Got2 – Aspartate aminotransferase, Mesocricetus auratus

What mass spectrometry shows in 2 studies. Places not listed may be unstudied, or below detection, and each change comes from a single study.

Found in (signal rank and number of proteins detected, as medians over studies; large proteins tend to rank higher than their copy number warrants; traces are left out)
• BHK-21 cells	rank 28 of 7000 (1 study)
• inferior colliculus	rank 31 of 5000 (1 study)

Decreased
• 4 °C cold exposure vs 37 °C, in hamster BHK-21 fibroblast cells: 1.6-fold (n=4)